## TGGT1_266460 – putative small ubiquitin family modifier, Toxoplasma gondii [A0A125YUS7]

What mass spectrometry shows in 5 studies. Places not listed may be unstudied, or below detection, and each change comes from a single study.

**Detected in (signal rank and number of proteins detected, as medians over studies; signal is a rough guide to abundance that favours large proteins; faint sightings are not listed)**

  tachyzoites | no. 1200 of 4400 (3 studies, 760 to 2000)
  cultured cells | no. 1100 of 2600 (1 study)

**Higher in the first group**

  cultured human cells; Toxoplasma gondii infection vs uninfected: quantified only in infected (n=6)